## LOC101263879 – 3-hydroxyisobutyryl-CoA hydrolase in Solanum lycopersicum

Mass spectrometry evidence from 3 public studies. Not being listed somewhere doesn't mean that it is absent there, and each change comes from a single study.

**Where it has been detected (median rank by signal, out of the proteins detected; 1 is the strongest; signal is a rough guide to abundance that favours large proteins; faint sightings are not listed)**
leaf: no. 710 of 2100 (1 study)
stamen: no. 1100 of 2100 (1 study)

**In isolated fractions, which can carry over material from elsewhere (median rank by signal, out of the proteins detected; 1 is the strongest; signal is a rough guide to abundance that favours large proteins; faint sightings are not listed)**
phloem exudate: no. 510 of 1900 (1 study)